DNA damage-binding protein 1 (Ddb1) in Cricetulus griseus

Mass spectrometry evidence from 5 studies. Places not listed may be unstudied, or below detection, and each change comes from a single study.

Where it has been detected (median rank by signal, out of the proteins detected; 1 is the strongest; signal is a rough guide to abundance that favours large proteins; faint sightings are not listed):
* CHO-K1 cells [no. 170 of 3700 (4 studies, 69 to 560)]
* CHO-K1GS cells [no. 420 of 4700 (1 study)]
* CHO cells [no. 300 of 1100 (1 study)]

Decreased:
* non-antibody-producing CHO-K1GS cells grown in shake-flask culture; stationary phase (168 h) vs exponential growth phase (96 h): 2-fold (n=4)